## NADH-ubiquinone oxidoreductase chain 5 (MT-ND5) in Homo sapiens (entries 1 to 236 of 473)

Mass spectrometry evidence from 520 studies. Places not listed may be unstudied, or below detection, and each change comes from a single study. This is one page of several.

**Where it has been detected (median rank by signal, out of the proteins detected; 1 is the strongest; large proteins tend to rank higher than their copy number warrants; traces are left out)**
  right atrial appendage | no. 390 of 3900 (1 study)
  parietal cortex | no. 580 of 3700 (1 study)
  myocardium | no. 510 of 2800 (1 study)
  right ventricle myocardium | no. 500 of 2600 (1 study)
  type 1 skeletal muscle fibers | no. 430 of 1900 (1 study)
  type 2 skeletal muscle fibers | no. 440 of 1900 (1 study)
  cultured adipocytes | no. 780 of 6000 (1 study)
  heart left ventricle | no. 610 of 3100 (5 studies, 280 to 2100)
  soleus muscle | no. 760 of 4700 (2 studies, 660 to 860)
  heart | no. 730 of 4200 (3 studies, 410 to 1000)
  left ventricle | no. 870 of 5300 (4 studies, 390 to 1000)
  substantia nigra | no. 840 of 4800 (3 studies, 680 to 1900)
  entorhinal cortex | no. 880 of 4800 (1 study)
  colon goblet cells | no. 1200 of 6800 (1 study)
  myotubes | no. 980 of 4800 (1 study)
  left ventricle myocardium | no. 750 of 2700 (2 studies, 410 to 1100)
  kidney cortex | no. 1000 of 4600 (2 studies, 860 to 1200)
  CA1 region of hippocampus | no. 1100 of 5300 (1 study)
  IMR-90 cells | no. 1400 of 7500 (1 study)
  CD4+ T cells | no. 1600 of 7700 (1 study)
  skeletal muscle | no. 890 of 2300 (14 studies, middle half 610 to 990)
  skeletal muscle fibers | no. 840 of 2000 (7 studies, 560 to 1300)
  iPSC-derived cardiomyocytes | no. 1500 of 6000 (5 studies, 1100 to 5500)
  jejunal enterocytes | no. 1500 of 6200 (1 study)
  perirhinal cortex | no. 1400 of 4900 (1 study)
  bile duct | no. 1400 of 4600 (1 study)
  transplanted colon organoids | no. 1400 of 4700 (1 study)
  anterior lens capsule | no. 1500 of 5500 (1 study)
  BE(2)-C cells | no. 1800 of 7400 (1 study)
  CD8+ T cell clones | no. 1200 of 2800 (1 study)
  pancreatic duct-like organoids | no. 1500 of 4200 (1 study)
  temporal cortex | no. 1600 of 4800 (2 studies, 1200 to 1900)
  MUTZ-3 cells | no. 1500 of 4200 (1 study)
  lung microvascular endothelial cells | no. 1600 of 4600 (1 study)
  KM12 cells | no. 1900 of 6700 (1 study)
  LM3 cells | no. 1700 of 5300 (1 study)
  diffuse intrinsic pontine glioma cells | no. 1400 of 3300 (1 study)
  KYSE-270 cells | no. 2200 of 8300 (1 study)
  HEK293T cells (Homo sapiens with Severe acute respiratory syndrome coronavirus 2) | no. 1800 of 5200 (1 study)
  liver sinusoidal endothelial cells | no. 2000 of 6800 (1 study)
  CuFi-5 cells | no. 1500 of 3700 (1 study)
  AML cells | no. 1800 of 5400 (2 studies, 1700 to 1900)
  hepatic stellate cells | no. 2000 of 6400 (1 study)
  dentate gyrus | no. 1700 of 4900 (1 study)
  adipocytes | no. 1500 of 3700 (2 studies, 1100 to 1900)
  frontal cortex | no. 1500 of 3500 (2 studies, 930 to 2000)
  NUGC-4 cells | no. 1200 of 2300 (1 study)
  MelJuSo cells | no. 1800 of 5000 (2 studies, 1300 to 2400)
  jejunal enteroids | no. 2100 of 6700 (1 study)
  hepatocytes | no. 1600 of 3800 (6 studies, 1100 to 2000)
  stem cell-derived cardiomyocyte aggregates | no. 1700 of 4000 (1 study)
  iPSC-derived microglia | no. 1900 of 5000 (2 studies, 1600 to 2100)
  skin | no. 1900 of 5200 (3 studies, 860 to 3000)
  white matter | no. 2200 of 6900 (1 study)
  colon organoids | no. 2300 of 7500 (1 study)
  hippocampus | no. 1900 of 4700 (2 studies, 1200 to 2600)
  microglia | no. 2300 of 7200 (1 study)
  U2OS cells | no. 2500 of 8700 (3 studies, 2400 to 4700)
  cardiac microtissue | no. 1600 of 3300 (1 study)
  femoral artery | no. 1700 of 3600 (1 study)
  cerebral cortex | no. 2100 of 5500 (3 studies, 1300 to 2900)
  SK-BR-3 cells | no. 1900 of 4400 (2 studies, 1600 to 2100)
  EBC-1 cells | no. 2400 of 7100 (1 study)
  colon mucosa | no. 1900 of 4600 (2 studies, 1100 to 2700)
  amniotic fluid cells | no. 1500 of 2700 (1 study)
  brain | no. 2000 of 4900 (4 studies, 1000 to 3700)
  hippocampal graft (Homo sapiens with Mus musculus) | no. 2500 of 7600 (1 study)
  mesenchymal stem cells | no. 1500 of 2700 (1 study)
  primary hepatocytes | no. 1800 of 3800 (2 studies, 640 to 2900)
  patient-derived tumoroids | no. 2300 of 6600 (1 study)
  germinal vesicle oocytes | no. 2300 of 6000 (1 study)
  paraganglioma | no. 1700 of 3500 (1 study)
  cerebellum | no. 1700 of 3300 (3 studies, 1100 to 1900)
  frontal lobe | no. 1600 of 3000 (1 study)
  TT cells | no. 2700 of 8100 (1 study)
  embryonic stem cells | no. 2500 of 7100 (2 studies, 2400 to 2600)
  colorectal adenoma | no. 2400 of 6300 (2 studies, 2200 to 2500)
  jejunal mucosa | no. 2400 of 6400 (1 study)
  skin organoid epidermis | no. 2500 of 7100 (1 study)
  MKN45 cells | no. 1500 of 2400 (1 study)
  cytotrophoblast progenitor cells | no. 1700 of 2900 (1 study)
  adrenal medulla | no. 1500 of 2400 (1 study)
  enteroids | no. 2500 of 6300 (1 study)
  kidney | no. 2000 of 4200 (4 studies, 1000 to 3000)
  cultured cancer cells | no. 2900 of 8300 (1 study)
  intestinal organoid monolayers (Homo sapiens with microbial community) | no. 2500 of 6300 (1 study)
  JHOC-5 cells | no. 2600 of 6900 (2 studies)
  iris | no. 1700 of 2800 (1 study)
  NBL-S cells | no. 2000 of 3900 (1 study)
  muscle-tendon tissue | no. 1700 of 3000 (1 study)
  monocytes | no. 1700 of 2800 (1 study)
  T-REx-293 cells | no. 2700 of 7100 (2 studies, 2100 to 3200)
  PSN1 cells | no. 3000 of 8900 (1 study)
  iPSC-derived neurons | no. 2600 of 6800 (4 studies, 2400 to 2700)
  liver | no. 2200 of 4900 (14 studies, middle half 1600 to 3100)
  SU.86.86 cells | no. 2900 of 7900 (1 study)
  sperm | no. 2700 of 6800 (2 studies, 1700 to 3600)
  metastatic pancreatic ductal adenocarcinoma tumor | no. 2700 of 7000 (1 study)
  kidney tubulointerstitium | no. 2700 of 6800 (1 study)
  K029A cells | no. 2600 of 6300 (1 study)
  MCF10A cells | no. 2800 of 7200 (5 studies, 2600 to 4300)
  urinary bladder | no. 2200 of 4600 (1 study)
  kidney endothelial cells | no. 3000 of 8500 (1 study)
  thoracic aorta | no. 2700 of 6800 (1 study)
  cardiac organoids | no. 2400 of 5200 (2 studies, 2000 to 2800)
  VCaP cells | no. 2800 of 7100 (1 study)
  cortical organoids | no. 2300 of 4800 (3 studies, 2000 to 2800)
  AML blasts | no. 2600 of 5800 (2 studies, 1900 to 3300)
  intestinal epithelial cell monolayers | no. 2500 of 5500 (1 study)
  peripheral blood AML blasts | no. 2500 of 5500 (1 study)
  brainstem | no. 2200 of 4000 (1 study)
  HFF-1 cells | no. 2500 of 5400 (3 studies, 2200 to 4500)
  craniopharyngioma | no. 2100 of 3600 (1 study)
  adrenal gland | no. 2900 of 6900 (2 studies, 2500 to 3300)
  iPSC-derived endothelial cells | no. 2900 of 6700 (1 study)
  lung endothelial cells | no. 3200 of 8500 (1 study)
  peripheral blood mononuclear cells | no. 2700 of 5900 (2 studies, 2600 to 2800)
  HUVEC | no. 3000 of 7300 (4 studies, 1100 to 4400)
  valve interstitial cells | no. 3100 of 7600 (1 study)
  premotor cortex | no. 2200 of 3700 (1 study)
  OV231 cells | no. 3000 of 7200 (1 study)
  olfactory neuroepithelial cells | no. 1900 of 2900 (1 study)
  A375 cells | no. 2900 of 6700 (4 studies, 2300 to 5400)
  AMO-1 cells | no. 2600 of 5300 (1 study)
  occipital cortex | no. 2200 of 3800 (1 study)
  liver endothelial cells | no. 3300 of 8400 (1 study)
  HCT116 cells | no. 3000 of 6700 (11 studies, middle half 2900 to 4200)
  intracellular in epithelial cells (Pseudomonas aeruginosa with Homo sapiens) | no. 2400 of 4200 (1 study)
  chronic lymphocytic leukemia cells | no. 2300 of 4000 (2 studies, 2100 to 2500)
  A549 cells (Homo sapiens with Severe acute respiratory syndrome coronavirus 2) | no. 2000 of 2900 (1 study)
  HAP1 cells | no. 3100 of 7100 (5 studies, 1700 to 4300)
  A549-ACE2 cells (Homo sapiens with Severe acute respiratory syndrome coronavirus 2) | no. 2800 of 5700 (1 study)
  monocytes (Homo sapiens with Zika virus) | no. 2000 of 2800 (1 study)
  cardiac endothelial cells | no. 3400 of 8400 (1 study)
  OE33 cells | no. 2700 of 5500 (1 study)
  blood outgrowth endothelial cells | no. 3400 of 8300 (1 study)
  NCI-H660 cells | no. 3600 of 9500 (1 study)
  A549 cells (Homo sapiens with Human adenovirus C serotype 5) | no. 2800 of 5600 (1 study)
  dermal fibroblasts | no. 3000 of 6400 (3 studies, 1900 to 4500)
  peripheral blood leukemia cells | no. 2800 of 5500 (1 study)
  A549-ACE2 cells (Homo sapiens with Severe acute respiratory syndrome-related coronavirus) | no. 2800 of 5700 (1 study)
  prostate cancer organoids | no. 3100 of 7100 (1 study)
  occipital artery | no. 2400 of 4200 (1 study)
  RKO cells | no. 3100 of 6700 (2 studies, 2500 to 3600)
  N/TERT-1 keratinocytes | no. 3100 of 6900 (1 study)
  mature monocyte-derived dendritic cells | no. 2300 of 3800 (1 study)
  293T cells | no. 3300 of 7600 (1 study)
  QH cells | no. 2200 of 3500 (1 study)
  293T cells (Homo sapiens with Severe acute respiratory syndrome coronavirus 2) | no. 3300 of 7600 (1 study)
  skin fibroblasts | no. 2700 of 5000 (2 studies, 2400 to 3000)
  colorectal tumor | no. 3800 of 10000 (1 study)
  C-28/I2 cells | no. 2300 of 3800 (1 study)
  pancreatic tumor epithelium | no. 2200 of 3200 (1 study)
  Huh7 cells (Homo sapiens with Severe acute respiratory syndrome coronavirus 2) | no. 3400 of 7600 (1 study)
  Merkel cell carcinoma xenograft tumor (Homo sapiens with Mus musculus) | no. 4000 of 11000 (1 study)
  PC-3 cells | no. 3300 of 7500 (4 studies, 1200 to 6100)
  skull | no. 2200 of 3300 (1 study)
  monocyte-derived mature dendritic cells | no. 2400 of 3900 (1 study)
  low-grade serous ovarian cancer cells | no. 2300 of 3400 (1 study)
  TIG-3 cells | no. 3200 of 6700 (1 study)
  hepatocyte spheroids | no. 2300 of 3400 (2 studies, 2200 to 2400)
  esophagus | no. 2400 of 3900 (2 studies, 870 to 4000)
  SK-HEP-1 cells | no. 2300 of 3600 (1 study)
  blastocyst | no. 3000 of 5800 (1 study)
  Huh7 cells | no. 3300 of 7200 (5 studies, 1100 to 4500)
  MIA PaCa-2 cells | no. 3200 of 6800 (3 studies, 3200 to 3900)
  brain endothelial cells | no. 3600 of 8500 (1 study)
  bone marrow | no. 2400 of 3800 (2 studies, 1200 to 3700)
  A549-ACE2 cells | no. 3000 of 5700 (1 study)
  D283 Med cells | no. 3800 of 9600 (1 study)
  ovarian tumor | no. 3400 of 7300 (3 studies, 3100 to 4900)
  HFF-1 cells (Homo sapiens with Human betaherpesvirus 5) | no. 2800 of 5100 (1 study)
  2-cell embryo | no. 3100 of 6100 (1 study)
  HepG2 cells | no. 3500 of 7800 (11 studies, middle half 2900 to 4400)
  mature monocyte-derived dendritic cells (Homo sapiens with human herpesvirus 1) | no. 2400 of 3800 (1 study)
  dermal microvascular endothelial cells | no. 3200 of 6500 (1 study)
  HT-29 cells | no. 3800 of 9100 (3 studies, 2100 to 4100)
  MV4-11 cells | no. 3300 of 6700 (4 studies, 2000 to 4000)
  HFF cells infected with parasites (Toxoplasma gondii with Homo sapiens) | no. 2500 of 4000 (1 study)
  OMM2.3 cells | no. 2300 of 3300 (1 study)
  HL-60 cells | no. 3000 of 5700 (3 studies, 2700 to 3500)
  HMy2.C1R cells | no. 3500 of 7700 (1 study)
  PANC-1 cells | no. 3400 of 7100 (2 studies, 2800 to 4000)
  MEG-01 cells | no. 3500 of 7300 (2 studies, 2400 to 4500)
  CD34+ bone marrow cells | no. 2600 of 4100 (1 study)
  monocyte-derived mature dendritic cells (Homo sapiens with Human alphaherpesvirus 1) | no. 2500 of 3900 (1 study)
  NCI-H2030 cells | no. 3100 of 5600 (2 studies, 2200 to 3900)
  iPSC-derived astrocytes (Homo sapiens with JC polyomavirus) | no. 3500 of 7600 (1 study)
  monocyte-derived mature dendritic cells (Homo sapiens with Human alphaherpesvirus 2) | no. 2500 of 3900 (1 study)
  kidney organoids | no. 2700 of 4200 (1 study)
  HepAD38 cells | no. 2700 of 4400 (1 study)
  mature monocyte-derived dendritic cells (Homo sapiens with human herpesvirus 2) | no. 2600 of 3800 (1 study)
  NCI-H1975 cells | no. 3700 of 7900 (1 study)
  colon | no. 3100 of 5600 (2 studies, 1700 to 4500)
  temporal lobe | no. 2500 of 3800 (1 study)
  K562 cells | no. 3500 of 7100 (9 studies, middle half 3200 to 3800)
  SH-SY5Y cells | no. 3600 of 7500 (6 studies, 2000 to 6500)
  proximal tubular epithelial cells | no. 3300 of 6400 (1 study)
  H4 cells | no. 3000 of 5100 (1 study)
  BLM cells | no. 3700 of 7700 (1 study)
  HCCLM3 cells | no. 3200 of 5800 (1 study)
  AC16 cells | no. 3400 of 6500 (2 studies, 2800 to 3900)
  Ishikawa cells | no. 3100 of 5400 (2 studies, 1600 to 4600)
  granulosa cells | no. 2900 of 4600 (1 study)
  HPAC cells | no. 3300 of 6100 (1 study)
  HEK293T cells | no. 3600 of 7300 (12 studies, middle half 2700 to 4400)
  exocrine pancreas parenchyma | no. 3300 of 5900 (1 study)
  SW1990 cells | no. 3600 of 7000 (1 study)
  pancreatic cancer cells | no. 3600 of 7000 (2 studies, 2000 to 5200)
  COR-L24 cells | no. 3900 of 8500 (1 study)
  temporal artery | no. 2800 of 4200 (1 study)
  memory T cells | no. 3200 of 5500 (1 study)
  umbilical vein endothelial cells | no. 3300 of 5900 (3 studies, 2800 to 4400)
  ES-2 cells | no. 3000 of 4800 (1 study)
  HT-1080 cells | no. 3900 of 8200 (3 studies, 3000 to 4900)
  monocyte-derived macrophages | no. 3300 of 5700 (4 studies, 1400 to 3700)
  A549 cells | no. 3600 of 7100 (14 studies, middle half 3300 to 4400)
  OVSAHO cells | no. 3000 of 5000 (1 study)
  skin tumor | no. 3500 of 6500 (1 study)
  A549 cells (Homo sapiens with Influenza B virus) | no. 3200 of 5300 (1 study)
  SaOS-2 cells | no. 3700 of 7000 (1 study)
  induced neurons | no. 3800 of 7600 (3 studies, 2400 to 5300)
  MOLM-13 cells | no. 3800 of 7600 (2 studies, 3600 to 4100)
  MDA-MB-231-LM2 cells | no. 3300 of 5600 (1 study)
  NIH:OVCAR-3 cells | no. 3100 of 4900 (1 study)
  A2780 cells | no. 3500 of 6300 (2 studies, 2900 to 4100)
  fibroblasts | no. 3000 of 4700 (3 studies, 2500 to 3800)
  bronchial epithelial cells (Homo sapiens with Severe acute respiratory syndrome-related coronavirus) | no. 3300 of 5400 (1 study)
  SIG-M5 cells | no. 3400 of 5800 (1 study)
  MDA-MB-231 cells | no. 3200 of 5300 (6 studies, 2800 to 4800)
  H1299 cells | no. 3900 of 7500 (2 studies, 3300 to 4500)
  neutrophils | no. 3200 of 5000 (1 study)
  143B cells | no. 3000 of 4500 (1 study)
  OCI-AML3 cells | no. 3500 of 6000 (1 study)
  OVCAR-3 cells | no. 4200 of 8700 (2 studies)
  liver metastasis | no. 3800 of 7000 (1 study)